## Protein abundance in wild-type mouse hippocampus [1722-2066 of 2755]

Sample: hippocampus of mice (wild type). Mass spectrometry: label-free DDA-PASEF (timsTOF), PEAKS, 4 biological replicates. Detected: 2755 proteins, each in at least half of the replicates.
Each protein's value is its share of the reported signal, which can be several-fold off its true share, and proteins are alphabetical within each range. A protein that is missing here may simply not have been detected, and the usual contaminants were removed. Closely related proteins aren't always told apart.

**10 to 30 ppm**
  Abce1 (ATP-binding cassette sub-family E member 1) [P61222]
  Abcf2 (ATP-binding cassette sub-family F member 2) [Q99LE6]
  Abhd16a (Phosphatidylserine lipase ABHD16A) [Q9Z1Q2]
  Abhd6 (Monoacylglycerol lipase ABHD6) [Q8R2Y0]
  Acaca (Acetyl-CoA carboxylase 1) [Q5SWU9]
  Acad8 (Isobutyryl-CoA dehydrogenase, mitochondrial) [Q9D7B6]
  Acap2 (Arf-GAP with coiled-coil, ANK repeat and PH domain-containing protein 2) [Q6ZQK5]
  Acbd3 (Golgi resident protein GCP60) [Q8BMP6]
  Acot11 (Acyl-coenzyme A thioesterase 11) [Q8VHQ9]
  Acox1 (Peroxisomal acyl-coenzyme A oxidase 1) [Q9R0H0]
  Acsf2 (Medium-chain acyl-CoA ligase ACSF2, mitochondrial) [Q8VCW8]
  Acsl1 (Long-chain-fatty-acid--CoA ligase 1) [P41216]
  Acsl3 (Fatty acid CoA ligase Acsl3) [Q9CZW4]
  Acsl4 (Long-chain-fatty-acid--CoA ligase 4) [Q9QUJ7]
  Actbl2 (Beta-actin-like protein 2) [Q8BFZ3]
  Adgrl3 (Adhesion G protein-coupled receptor L3) [Q80TS3]
  Adsl (Adenylosuccinate lyase) [P54822]
  Agfg1 (Arf-GAP domain and FG repeat-containing protein 1) [Q8K2K6]
  Agpat1 (1-acyl-sn-glycerol-3-phosphate acyltransferase alpha) [O35083]
  Agpat4 (1-acyl-sn-glycerol-3-phosphate acyltransferase delta) [Q8K4X7]
  Ahsg (Alpha-2-HS-glycoprotein) [P29699]
  Aip (AH receptor-interacting protein) [O08915]
  Akap12 (A-kinase anchor protein 12) [Q9WTQ5]
  Akt3 (RAC-gamma serine/threonine-protein kinase) [Q9WUA6]
  Aldh18a1 (Delta-1-pyrroline-5-carboxylate synthase) [Q9Z110]
  Aldh3a2 (Aldehyde dehydrogenase family 3 member A2) [P47740]
  Anxa3 (Annexin A3) [O35639]
  Ap1s1 (AP-1 complex subunit sigma-1A) [P61967]
  Apeh (Acylamino-acid-releasing enzyme) [Q8R146]
  Apex1 (DNA repair nuclease/redox regulator APEX1) [P28352]
  Arhgap35 (Rho GTPase-activating protein 35) [Q91YM2]
  Arhgef9 (Rho guanine nucleotide exchange factor 9) [Q3UTH8]
  Arl1 (ADP-ribosylation factor-like protein 1) [P61211]
  Armc1 (Armadillo repeat-containing protein 1) [Q9D7A8]
  Armc10 (Armadillo repeat-containing protein 10) [Q9D0L7]
  Arrb1 (Beta-arrestin-1) [Q8BWG8]
  Arsb (Arylsulfatase B) [P50429]
  Asah1 (Acid ceramidase) [Q9WV54]
  Ass1 (Argininosuccinate synthase) [P16460]
  Banf1 (Barrier-to-autointegration factor) [O54962]
  Bax (Apoptosis regulator BAX) [Q07813]
  Bcap31 (B-cell receptor-associated protein 31) [Q61335]
  Bcas3 (BCAS3 microtubule associated cell migration factor) [Q8CCN5]
  Blvra (Biliverdin reductase A) [Q9CY64]
  Blvrb (Flavin reductase (NADPH)) [Q923D2]
  Brinp1 (BMP/retinoic acid-inducible neural-specific protein 1) [Q920P3]
  Cacnb1 (Voltage-dependent L-type calcium channel subunit beta-1) [Q8R3Z5]
  Capns1 (Calpain small subunit 1) [O88456]
  Capza1 (F-actin-capping protein subunit alpha-1) [P47753]
  Cars1 (Cysteine--tRNA ligase, cytoplasmic) [Q9ER72]
  Ccar2 (Cell cycle and apoptosis regulator protein 2) [Q8VDP4]
  Ccdc6 (Coiled-coil domain-containing protein 6) [D3YZP9]
  Ccny (Cyclin-Y) [Q8BGU5]
  Cd9 (CD9 antigen) [P40240]
  Celf4 (CUGBP Elav-like family member 4) [Q7TSY6]
  Cep170 (Centrosomal protein of 170 kDa) [Q6A065]
  Ces1c (Carboxylesterase 1C) [P23953]
  Chchd2 (Coiled-coil-helix-coiled-coil-helix domain-containing protein 2) [Q9D1L0]
  Chgb (Secretogranin-1) [P16014]
  Chordc1 (Cysteine and histidine-rich domain-containing protein 1) [Q9D1P4]
  Cisd2 (CDGSH iron-sulfur domain-containing protein 2) [Q9CQB5]
  Clic4 (Chloride intracellular channel protein 4) [Q9QYB1]
  Clic6 (Chloride intracellular channel protein 6) [Q8BHB9]
  Clint1 (Clathrin interactor 1) [Q99KN9]
  Clip1 (CAP-Gly domain-containing linker protein 1) [Q922J3]
  Clptm1 (Putative lipid scramblase CLPTM1) [Q8VBZ3]
  Cmpk2 (UMP-CMP kinase 2, mitochondrial) [Q3U5Q7]
  Cntnap2 (Contactin-associated protein-like 2) [Q9CPW0]
  Coq9 (Ubiquinone biosynthesis protein COQ9, mitochondrial) [Q8K1Z0]
  Cpox (Oxygen-dependent coproporphyrinogen-III oxidase, mitochondrial) [P36552]
  Crtac1 (Cartilage acidic protein 1) [Q8R555]
  Cryl1 (Lambda-crystallin homolog) [Q99KP3]
  Csde1 (Cold shock domain-containing protein E1) [Q91W50]
  Cul2 (Cullin-2) [Q9D4H8]
  Cyb5r1 (NADH-cytochrome b5 reductase 1) [Q9DB73]
  Cygb (Cytoglobin) [Q9CX80]
  Cyp51a1 (Lanosterol 14-alpha demethylase) [Q8K0C4]
  Dcaf7 (DDB1- and CUL4-associated factor 7) [P61963]
  Dcps (m7GpppX diphosphatase) [Q9DAR7]
  Dctn5 (Dynactin subunit 5) [Q9QZB9]
  Decr1 (2,4-dienoyl-CoA reductase [(3E)-enoyl-CoA-producing], mitochondrial) [Q9CQ62]
  Dek (Protein DEK) [Q7TNV0]
  Dgke (Diacylglycerol kinase epsilon) [Q9R1C6]
  Dhrs1 (Dehydrogenase/reductase SDR family member 1) [Q99L04]
  Dhx15 (ATP-dependent RNA helicase DHX15) [O35286]
  Dip2b (Disco-interacting protein 2 homolog B) [Q3UH60]
  Dlgap2 (Disks large-associated protein 2) [Q8BJ42]
  Dlgap3 (Disks large-associated protein 3) [Q6PFD5]
  Dlgap4 (Disks large-associated protein 4) [B1AZP2]
  Dnajb1 (DnaJ homolog subfamily B member 1) [Q9QYJ3]
  Dnajb6 (DnaJ homolog subfamily B member 6) [O54946]
  Dnm2 (Dynamin-2) [P39054]
  Dst (Dystonin) [Q91ZU6]
  Dtna (Dystrobrevin alpha) [Q9D2N4]
  Dync1i2 (Cytoplasmic dynein 1 intermediate chain 2) [O88487]
  Ech1 (Delta(3,5)-Delta(2,4)-dienoyl-CoA isomerase, mitochondrial) [O35459]
  Eci2 (Enoyl-CoA delta isomerase 2) [Q9WUR2]
  Eftud2 (116 kDa U5 small nuclear ribonucleoprotein component) [O08810]
  Eif1 (Eukaryotic translation initiation factor 1) [P48024]
  Eif3m (Eukaryotic translation initiation factor 3 subunit M) [Q99JX4]
  Eif5b (Eukaryotic translation initiation factor 5B) [Q05D44]
  Elavl2 (ELAV-like protein 2) [Q60899]
  Emb (Embigin) [P21995]
  Emc1 (ER membrane protein complex subunit 1) [Q8C7X2]
  Emc2 (ER membrane protein complex subunit 2) [Q9CRD2]
  Eml2 (Echinoderm microtubule-associated protein-like 2) [Q7TNG5]
  Eno3 (Beta-enolase) [P21550]
  Entpd2 (Ectonucleoside triphosphate diphosphohydrolase 2) [O55026]
  Epn2 (Epsin-2) [Q8CHU3]
  Ergic1 (Endoplasmic reticulum-Golgi intermediate compartment protein 1) [Q9DC16]
  Ethe1 (Persulfide dioxygenase ETHE1, mitochondrial) [Q9DCM0]
  Exoc1 (Exocyst complex component 1) [Q8R3S6]
  Exoc7 (Exocyst complex component 7) [O35250]
  Exoc8 (Exocyst complex component 8) [Q6PGF7]
  Fah (Fumarylacetoacetase) [P35505]
  Fahd1 (Oxaloacetate tautomerase FAHD1, mitochondrial) [Q8R0F8]
  Fam120c (Constitutive coactivator of PPAR-gamma-like protein 2) [Q8C3F2]
  Fam98b (Protein FAM98B) [Q80VD1]
  Fdps (Farnesyl pyrophosphate synthase) [Q920E5]
  Fgf12 (Fibroblast growth factor 12) [P61329]
  Fis1 (Mitochondrial fission 1 protein) [Q9CQ92]
  Fkbp8 (Peptidyl-prolyl cis-trans isomerase FKBP8) [O35465]
  Fnta (Protein farnesyltransferase/geranylgeranyltransferase type-1 subunit alpha) [Q61239]
  Folr1 (Folate receptor alpha) [P35846]
  Frrs1l (DOMON domain-containing protein FRRS1L) [B1AXV0]
  Fxr1 (RNA-binding protein FXR1) [Q61584]
  G3bp1 (Ras GTPase-activating protein-binding protein 1) [P97855]
  Gabra2 (Gamma-aminobutyric acid receptor subunit alpha-2) [P26048]
  Gabrg2 (Gamma-aminobutyric acid receptor subunit gamma-2) [P22723]
  Gak (Cyclin-G-associated kinase) [Q99KY4]
  Galk1 (Galactokinase) [Q9R0N0]
  Gamt (Guanidinoacetate N-methyltransferase) [O35969]
  Gapvd1 (GTPase-activating protein and VPS9 domain-containing protein 1) [Q6PAR5]
  Gcdh (Glutaryl-CoA dehydrogenase, mitochondrial) [Q60759]
  Gclc (Glutamate--cysteine ligase catalytic subunit) [P97494]
  Gclm (Glutamate--cysteine ligase regulatory subunit) [O09172]
  Ggct (Gamma-glutamylcyclotransferase) [Q9D7X8]
  Ggt7 (Glutathione hydrolase 7) [Q99JP7]
  Glg1 (Golgi apparatus protein 1) [Q61543]
  Gltp (Glycolipid transfer protein) [Q9JL62]
  Gmppb (Mannose-1-phosphate guanylyltransferase catalytic subunit beta) [Q8BTZ7]
  Gnpda1 (Glucosamine-6-phosphate deaminase 1) [O88958]
  Gorasp2 (Golgi reassembly-stacking protein 2) [Q99JX3]
  Gpcpd1 (Glycerophosphocholine phosphodiesterase GPCPD1) [Q8C0L9]
  Grcc10 (Protein C10) [O35127]
  Gripap1 (GRIP1-associated protein 1) [Q8VD04]
  Grm7 (Metabotropic glutamate receptor 7) [Q68ED2]
  Gss (Glutathione synthetase) [P51855]
  Gstm7 (Glutathione S-transferase Mu 7) [Q80W21]
  H2bc21 (Histone H2B type 2-E) [Q64524]
  Hccs (Holocytochrome c-type synthase) [P53702]
  Hcn1 (Potassium/sodium hyperpolarization-activated cyclic nucleotide-gated channel 1) [O88704]
  Hdlbp (Vigilin) [Q8VDJ3]
  Hint3 (Adenosine 5'-monophosphoramidase HINT3) [Q9CPS6]
  Htra2 (Serine protease HTRA2, mitochondrial) [Q9JIY5]
  Htt (Huntingtin) [P42859]
  Igsf21 (Immunoglobulin superfamily member 21) [Q7TNR6]
  Inpp4a (Inositol polyphosphate-4-phosphatase type I A) [Q9EPW0]
  Isoc1 (Isochorismatase domain-containing protein 1) [Q91V64]
  Itpr1 (Inositol 1,4,5-trisphosphate-gated calcium channel ITPR1) [P11881]
  Kcnma1 (Calcium-activated potassium channel subunit alpha-1) [Q08460]
  Kctd16 (BTB/POZ domain-containing protein KCTD16) [Q5DTY9]
  Kctd4 (BTB/POZ domain-containing protein KCTD4) [Q9D7X1]
  Kiaa1671 (Uncharacterized protein KIAA1671) [Q8BRV5]
  Kifbp (KIF-binding protein) [Q6ZPU9]
  Kpna3 (Importin subunit alpha-4) [O35344]
  Lamp2 (Lysosome-associated membrane glycoprotein 2) [P17047]
  Lamtor2 (Ragulator complex protein LAMTOR2) [Q9JHS3]
  Lin7a (Protein lin-7 homolog A) [Q8JZS0]
  Lin7c (Protein lin-7 homolog C) [O88952]
  Lrrc47 (Leucine-rich repeat-containing protein 47) [Q505F5]
  Lsm2 (U6 snRNA-associated Sm-like protein LSm2) [O35900]
  Lsm3 (U6 snRNA-associated Sm-like protein LSm3) [P62311]
  Magi3 (Membrane-associated guanylate kinase, WW and PDZ domain-containing protein 3) [Q9EQJ9]
  Maob (Amine oxidase [flavin-containing] B) [Q8BW75]
  Map1lc3b (Microtubule-associated protein 1 light chain 3 beta) [Q9CQV6]
  Map2k6 (Dual specificity mitogen-activated protein kinase kinase 6) [P70236]
  Mapk8ip3 (C-Jun-amino-terminal kinase-interacting protein 3) [Q9ESN9]
  Mcee (Methylmalonyl-CoA epimerase, mitochondrial) [Q9D1I5]
  Mdp1 (Magnesium-dependent phosphatase 1) [Q9D967]
  Mecr (Enoyl-[acyl-carrier-protein] reductase, mitochondrial) [Q9DCS3]
  Micos13 (MICOS complex subunit MIC13) [Q8R404]
  Mien1 (Migration and invasion enhancer 1) [Q9CQ86]
  Mmut (Methylmalonyl-CoA mutase, mitochondrial) [P16332]
  Msi2 (RNA-binding protein Musashi homolog 2) [Q920Q6]
  Myg1 (MYG1 exonuclease) [Q9JK81]
  Myh11 (Myosin-11) [O08638]
  Myo7a (Unconventional myosin-VIIa) [P97479]
  Naa15 (N-alpha-acetyltransferase 15, NatA auxiliary subunit) [Q80UM3]
  Nae1 (NEDD8-activating enzyme E1 regulatory subunit) [Q8VBW6]
  Nans (N-acetylneuraminate-9-phosphate synthase) [Q99J77]
  Ndufa3 (NADH dehydrogenase [ubiquinone] 1 alpha subcomplex subunit 3) [Q9CQ91]
  Necab2 (N-terminal EF-hand calcium-binding protein 2) [Q91ZP9]
  Nectin1 (Nectin-1) [Q9JKF6]
  Nedd4l (E3 ubiquitin-protein ligase NEDD4-like) [Q8CFI0]
  Nif3l1 (NIF3-like protein 1) [Q9EQ80]
  Nit2 (Omega-amidase NIT2) [Q9JHW2]
  Nomo1 (BOS complex subunit NOMO1) [Q6GQT9]
  Nop56 (Nucleolar protein 56) [Q9D6Z1]
  Nploc4 (Nuclear protein localization protein 4 homolog) [P60670]
  Nras (GTPase NRas) [P08556]
  Nrn1 (Neuritin) [Q8CFV4]
  Nrxn2 (Neurexin-2) [E9Q7X7]
  Nsmf (NMDA receptor synaptonuclear signaling and neuronal migration factor) [Q99NF2]
  Ntrk2 (BDNF/NT-3 growth factors receptor) [P15209]
  Ntrk3 (NT-3 growth factor receptor) [Q6VNS1]
  Nucb1 (Nucleobindin-1) [Q02819]
  Nudcd3 (NudC domain-containing protein 3) [Q8R1N4]
  Ocrl (Inositol polyphosphate 5-phosphatase OCRL) [Q6NVF0]
  Opa3 (Optic atrophy 3 protein homolog) [Q505D7]
  Osbp (Oxysterol-binding protein 1) [Q3B7Z2]
  P2ry12 (P2Y purinoceptor 12) [Q9CPV9]
  Pak2 (Serine/threonine-protein kinase PAK 2) [Q8CIN4]
  Pcyox1l (Prenylcysteine oxidase 1-like) [Q8C7K6]
  Pdap1 (28 kDa heat- and acid-stable phosphoprotein) [Q3UHX2]
  Pde6d (Retinal rod rhodopsin-sensitive cGMP 3',5'-cyclic phosphodiesterase subunit delta) [O55057]
  Pdk1 ([Pyruvate dehydrogenase (acetyl-transferring)] kinase isozyme 1, mitochondrial) [Q8BFP9]
  Pdlim5 (PDZ and LIM domain protein 5) [Q8CI51]
  Pdpk1 (3-phosphoinositide-dependent protein kinase 1) [Q9Z2A0]
  Pepd (Xaa-Pro dipeptidase) [Q11136]
  Pick1 (PRKCA-binding protein) [Q62083]
  Pip4k2a (Phosphatidylinositol 5-phosphate 4-kinase type-2 alpha) [O70172]
  Pitpnc1 (Cytoplasmic phosphatidylinositol transfer protein 1) [Q8K4R4]
  Pkia (cAMP-dependent protein kinase inhibitor alpha) [P63248]
  Plaa (Phospholipase A-2-activating protein) [P27612]
  Plbd2 (Putative phospholipase B-like 2) [Q3TCN2]
  Pllp (Plasmolipin) [Q9DCU2]
  Plppr3 (Phospholipid phosphatase-related protein type 3) [Q7TPB0]
  Plxna3 (Plexin-A3) [P70208]
  Pmpcb (Mitochondrial-processing peptidase subunit beta) [Q9CXT8]
  Pnpo (Pyridoxine-5'-phosphate oxidase) [Q91XF0]
  Ppif (Peptidyl-prolyl cis-trans isomerase F, mitochondrial) [Q99KR7]
  Ppm1g (Protein phosphatase 1G) [Q61074]
  Ppp1r12a (Protein phosphatase 1 regulatory subunit 12A) [Q9DBR7]
  Ppp1r21 (Protein phosphatase 1 regulatory subunit 21) [Q3TDD9]
  Ppp2cb (Serine/threonine-protein phosphatase 2A catalytic subunit beta isoform) [P62715]
  Ppp2r5a (Serine/threonine-protein phosphatase 2A 56 kDa regulatory subunit alpha isoform) [Q6PD03]
  Ppp2r5b (Serine/threonine-protein phosphatase 2A 56 kDa regulatory subunit beta isoform) [Q6PD28]
  Ppp2r5c (Serine/threonine-protein phosphatase 2A 56 kDa regulatory subunit gamma isoform) [Q60996]
  Ppt1 (Palmitoyl-protein thioesterase 1) [O88531]
  Preb (Guanine nucleotide-exchange factor SEC12) [Q9WUQ2]
  Prkar1a (cAMP-dependent protein kinase type I-alpha regulatory subunit) [Q9DBC7]
  Prmt8 (Protein arginine N-methyltransferase 8) [Q6PAK3]
  Prpf8 (Pre-mRNA-processing-splicing factor 8) [Q99PV0]
  Prune1 (Exopolyphosphatase PRUNE1) [Q8BIW1]
  Psmd14 (26S proteasome non-ATPase regulatory subunit 14) [O35593]
  Psph (Phosphoserine phosphatase) [Q99LS3]
  Ptgr2 (Prostaglandin reductase 2) [Q8VDQ1]
  Ptn (Pleiotrophin) [P63089]
  Ptpn1 (Tyrosine-protein phosphatase non-receptor type 1) [P35821]
  Ptprd (Receptor-type tyrosine-protein phosphatase delta) [Q64487]
  Ptpre (Receptor-type tyrosine-protein phosphatase epsilon) [P49446]
  Purg (Purine-rich element-binding protein gamma) [Q8R4E6]
  Q8C3W1 (Uncharacterized protein C1orf198 homolog)
  Qars1 (Glutamine--tRNA ligase) [Q8BML9]
  Rab3gap1 (Rab3 GTPase-activating protein catalytic subunit) [Q80UJ7]
  Rab3gap2 (Rab3 GTPase-activating protein non-catalytic subunit) [Q8BMG7]
  Rab4a (Ras-related protein Rab-4A) [P56371]
  Rab4b (Ras-related protein Rab-4B) [Q91ZR1]
  Rab8a (Ras-related protein Rab-8A) [P55258]
  Rab9b (Ras-related protein Rab-9B) [Q8BHH2]
  Rabep1 (Rab GTPase-binding effector protein 1) [O35551]
  Rabgap1 (Rab GTPase-activating protein 1) [A2AWA9]
  Rabggta (Geranylgeranyl transferase type-2 subunit alpha) [Q9JHK4]
  Rabggtb (Geranylgeranyl transferase type-2 subunit beta) [P53612]
  Rabif (Guanine nucleotide exchange factor MSS4) [Q91X96]
  Rangap1 (Ran GTPase-activating protein 1) [P46061]
  Rap2a (Ras-related protein Rap-2a) [Q80ZJ1]
  Rnf214 (RING finger protein 214) [Q8BFU3]
  Rnps1 (RNA-binding protein with serine-rich domain 1) [Q99M28]
  Rpl28 (Large ribosomal subunit protein eL28) [P41105]
  Rpl36a (Large ribosomal subunit protein eL42) [P83882]
  Rps5 (Small ribosomal subunit protein uS7) [P97461]
  Rps6ka2 (Ribosomal protein S6 kinase alpha-2) [Q9WUT3]
  Rragc (Ras-related GTP-binding protein C) [Q99K70]
  Rufy1 (RUN and FYVE domain-containing protein 1) [Q8BIJ7]
  Sae1 (SUMO-activating enzyme subunit 1) [Q9R1T2]
  Sar1b (Small COPII coat GTPase SAR1B) [Q9CQC9]
  Scn1b (Sodium channel regulatory subunit beta-1) [P97952]
  Sec13 (Protein SEC13 homolog) [Q9D1M0]
  Septin4 (Septin-4) [P28661]
  Serpinh1 (Serpin H1) [P19324]
  Sez6l2 (Seizure 6-like protein 2) [Q4V9Z5]
  Sf3b1 (Splicing factor 3B subunit 1) [Q99NB9]
  Sh3glb1 (Endophilin-B1) [Q9JK48]
  Shroom2 (Protein Shroom2) [A2ALU4]
  Sik3 (Serine/threonine-protein kinase SIK3) [Q6P4S6]
  Slc25a23 (Mitochondrial adenyl nucleotide antiporter SLC25A23) [Q6GQS1]
  Slc25a46 (Mitochondrial outer membrane protein SLC25A46) [Q9CQS4]
  Slc2a13 (Proton myo-inositol cotransporter) [Q3UHK1]
  Slc39a10 (Zinc transporter ZIP10) [Q6P5F6]
  Slc6a7 (Sodium-dependent proline transporter) [Q6PGE7]
  Smarcc2 (SWI/SNF complex subunit SMARCC2) [Q6PDG5]
  Snap29 (Synaptosomal-associated protein 29) [Q9ERB0]
  Sncg (Gamma-synuclein) [Q9Z0F7]
  Snph (Syntaphilin) [Q80U23]
  Snrpc (U1 small nuclear ribonucleoprotein C) [Q62241]
  Snx2 (Sorting nexin-2) [Q9CWK8]
  Sort1 (Sortilin) [Q6PHU5]
  Spcs2 (Signal peptidase complex subunit 2) [Q9CYN2]
  Spock2 (Testican-2) [Q9ER58]
  Srgap2 (SLIT-ROBO Rho GTPase-activating protein 2) [Q91Z67]
  Srp9 (Signal recognition particle 9 kDa protein) [P49962]
  Srrm2 (Serine/arginine repetitive matrix protein 2) [Q8BTI8]
  Srsf10 (Serine/arginine-rich splicing factor 10) [Q9R0U0]
  Ssr1 (Translocon-associated protein subunit alpha) [Q9CY50]
  Stmn2 (Stathmin-2) [P55821]
  Stmn3 (Stathmin-3) [O70166]
  Stoml2 (Stomatin-like protein 2, mitochondrial) [Q99JB2]
  Stt3a (Dolichyl-diphosphooligosaccharide--protein glycosyltransferase subunit STT3A) [P46978]
  Stub1 (E3 ubiquitin-protein ligase CHIP) [Q9WUD1]
  Tceal3 (Transcription elongation factor A protein-like 3) [Q8R0A5]
  Tecpr1 (Tectonin beta-propeller repeat-containing protein 1) [Q80VP0]
  Tfam (Transcription factor A, mitochondrial) [P40630]
  Timm8b (Mitochondrial import inner membrane translocase subunit Tim8 B) [P62077]
  Tiprl (TIP41-like protein) [Q8BH58]
  Tm9sf2 (Transmembrane 9 superfamily member 2) [P58021]
  Tmed2 (Transmembrane emp24 domain-containing protein 2) [Q9R0Q3]
  Tnik (Traf2 and NCK-interacting protein kinase) [P83510]
  Tomm34 (Mitochondrial import receptor subunit TOM34) [Q9CYG7]
  Tpp1 (Tripeptidyl-peptidase 1) [O89023]
  Tprg1l (Tumor protein p63-regulated gene 1-like protein) [Q9DBS2]
  Tra2b (Transformer-2 protein homolog beta) [P62996]
  Trmt112 (Multifunctional methyltransferase subunit TRM112-like protein) [Q9DCG9]
  Tsg101 (Tumor susceptibility gene 101 protein) [Q61187]
  Tsr2 (Pre-rRNA-processing protein TSR2 homolog) [Q8C8T8]
  Ttc7b (Tetratricopeptide repeat protein 7B) [E9Q6P5]
  Ttll12 (Tubulin--tyrosine ligase-like protein 12) [Q3UDE2]
  U2af1 (Splicing factor U2AF 35 kDa subunit) [Q9D883]
  Ube2v1 (Ubiquitin-conjugating enzyme E2 variant 1) [Q9CZY3]
  Ube2z (Ubiquitin-conjugating enzyme E2 Z) [Q3UE37]
  Ugt8 (2-hydroxyacylsphingosine 1-beta-galactosyltransferase) [Q64676]
  Usp46 (Ubiquitin carboxyl-terminal hydrolase 46) [P62069]
  Vps25 (Vacuolar protein-sorting-associated protein 25) [Q9CQ80]
  Vps4a (Vacuolar protein sorting-associated protein 4A) [Q8VEJ9]
  Vps50 (Syndetin) [Q8CI71]
  Vps53 (Vacuolar protein sorting-associated protein 53 homolog) [Q8CCB4]
  Wasl (Actin nucleation-promoting factor WASL) [Q91YD9]
  Wdr44 (WD repeat-containing protein 44) [Q6NVE8]
  Wdr48 (WD repeat-containing protein 48) [Q8BH57]
  Wdr54 (WD repeat-containing protein 54) [Q9R0D8]
  Wdr77 (Methylosome protein WDR77) [Q99J09]
  Xpo7 (Exportin-7) [Q9EPK7]
  Zc2hc1a (Zinc finger C2HC domain-containing protein 1A) [Q8BJH1]
  Zzef1 (Zinc finger ZZ-type and EF-hand domain-containing protein 1) [Q5SSH7]